Membrane-targeted versus untargeted BirA* proximity labelling in cultured human cells

A promiscuous biotin ligase (BirA*) was expressed in cultured human cells, either anchored to the plasma membrane by lipid-modification signals (MyrPalm-BirA*) or left untargeted so that it labels proteins throughout the cell. Biotinylated proteins were purified on streptavidin beads and identified by mass spectrometry. The comparison shows which proteins the membrane-anchored enzyme labels preferentially.

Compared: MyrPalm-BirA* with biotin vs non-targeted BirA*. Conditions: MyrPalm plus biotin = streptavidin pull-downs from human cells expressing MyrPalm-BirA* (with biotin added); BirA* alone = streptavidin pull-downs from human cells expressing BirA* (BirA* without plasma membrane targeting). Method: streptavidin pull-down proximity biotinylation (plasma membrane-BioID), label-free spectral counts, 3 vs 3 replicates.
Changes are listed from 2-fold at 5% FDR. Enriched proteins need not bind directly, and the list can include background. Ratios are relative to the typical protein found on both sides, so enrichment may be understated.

Of 787 proteins tested, 85 were enriched.

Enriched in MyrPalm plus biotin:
gene_name,description,fold
TFRC,Transferrin receptor protein 1,26×
SLC16A1,Monocarboxylate transporter 1,13×
SLC7A5,Large neutral amino acids transporter small subunit 1,13×
SLC3A2,Amino acid transporter heavy chain SLC3A2,12×
STEAP4,Metalloreductase STEAP4,12×
RAB7A,Ras-related protein Rab-7a,11×
FERMT2,Fermitin family homolog 2,10×
HLA-A,"HLA class I histocompatibility antigen, A alpha chain",5.2×

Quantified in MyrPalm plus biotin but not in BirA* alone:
gene,name,replicates_detected
AHNAK,Neuroblast differentiation-associated protein AHNAK,3/3
ATP1A1,Sodium/potassium-transporting ATPase subunit alpha-1,3/3
MCAM,Cell surface glycoprotein MUC18,3/3
EPB41L2,Band 4.1-like protein 2,3/3
ATP2B1,Plasma membrane calcium-transporting ATPase 1,3/3
SLC1A5,Neutral amino acid transporter B(0),3/3
ABCC1,Multidrug resistance-associated protein 1,3/3
SLC12A7,Solute carrier family 12 member 7,3/3
EGFR,Epidermal growth factor receptor,3/3
ITGB1,Integrin beta-1,3/3
SNAP23,Synaptosomal-associated protein 23,3/3
DLG5,Disks large homolog 5,3/3
PLD1,Phospholipase D1,3/3
SLC4A7,Sodium bicarbonate cotransporter 3,3/3
SLC12A2,Solute carrier family 12 member 2,3/3
SPTBN2,"Spectrin beta chain, non-erythrocytic 2",3/3
PPFIBP1,Liprin-beta-1,3/3
ROBO1,Roundabout homolog 1,3/3
BSG,Basigin,3/3
CD44,CD44 antigen,3/3
LYN,Tyrosine-protein kinase Lyn,3/3
SLC30A1,Proton-coupled zinc antiporter SLC30A1,3/3
TNKS1BP1,182 kDa tankyrase-1-binding protein,3/3
EPB41,Protein 4.1,3/3
SLC39A10,Zinc transporter ZIP10,3/3
CTNND1,Catenin delta-1,3/3
YKT6,Synaptobrevin homolog YKT6,3/3
HLA-H,"Putative HLA class I histocompatibility antigen, alpha chain H",3/3
BASP1,Brain acid soluble protein 1,3/3
SLC38A1,Sodium-coupled neutral amino acid symporter 1,3/3
SEPTIN7,Septin-7,3/3
CRK,Adapter molecule crk,3/3
CDC42EP1,Cdc42 effector protein 1,3/3
FLVCR1,Choline/ethanolamine transporter FLVCR1,3/3
SLC5A3,Sodium/myo-inositol cotransporter,3/3
SPECC1,Cytospin-B,3/3
ARHGAP21,Rho GTPase-activating protein 21,3/3
CEMIP2,Cell surface hyaluronidase CEMIP2,3/3
EPHA2,Ephrin type-A receptor 2,3/3
ADCY9,Adenylate cyclase type 9,3/3
OLR1,Oxidized low-density lipoprotein receptor 1,3/3
ZDHHC5,Palmitoyltransferase ZDHHC5,3/3
ZC3HAV1,Zinc finger CCCH-type antiviral protein 1,3/3
TMPO,"Lamina-associated polypeptide 2, isoform alpha",3/3
MARK2,Serine/threonine-protein kinase MARK2,3/3
SNX1,Sorting nexin-1,3/3
OSBPL11,Oxysterol-binding protein-related protein 11,3/3
NIBAN2,Protein Niban 2,3/3
MYO1E,Unconventional myosin-Ie,3/3
STEAP3,Metalloreductase STEAP3,3/3
CD99,CD99 antigen,3/3
VANGL1,Vang-like protein 1,3/3
MPP7,MAGUK p55 subfamily member 7,3/3
GPRC5A,Retinoic acid-induced protein 3,3/3
IGF2R,Cation-independent mannose-6-phosphate receptor,3/3
SLC39A14,Metal cation symporter ZIP14,3/3
TRPM7,Transient receptor potential cation channel subfamily M member 7,3/3
CDC42EP4,Cdc42 effector protein 4,3/3
DMD,Dystrophin,3/3
RICTOR,Rapamycin-insensitive companion of mTOR,3/3
SLC38A2,Sodium-coupled neutral amino acid symporter 2,3/3
SCARB1,Scavenger receptor class B member 1,3/3
SNAP29,Synaptosomal-associated protein 29,3/3
EPHB4,Ephrin type-B receptor 4,3/3
ROR2,Tyrosine-protein kinase transmembrane receptor ROR2,3/3
CXADR,Coxsackievirus and adenovirus receptor,3/3
ARHGAP1,Rho GTPase-activating protein 1,3/3
C5AR1,C5a anaphylatoxin chemotactic receptor 1,3/3
CLINT1,Clathrin interactor 1,3/3
SLCO4A1,Solute carrier organic anion transporter family member 4A1,3/3
FMNL1,Formin-like protein 1,3/3
SLC4A2,Anion exchange protein 2,3/3
SLC7A2,Cationic amino acid transporter 2,3/3
ROCK2,Rho-associated protein kinase 2,3/3
STOM,Stomatin,3/3
ICAM1,Intercellular adhesion molecule 1,3/3
WDR75,WD repeat-containing protein 75,3/3

Integral plasma membrane proteins make up most of the enriched rows, including TFRC, SLC7A5 with its partner SLC3A2, SLC16A1, ATP1A1, ATP2B1, ABCC1, EGFR and ITGB1. Peripheral membrane proteins such as SNAP23, PLD1 and the scaffolds MPP7 and DLG5 are also enriched.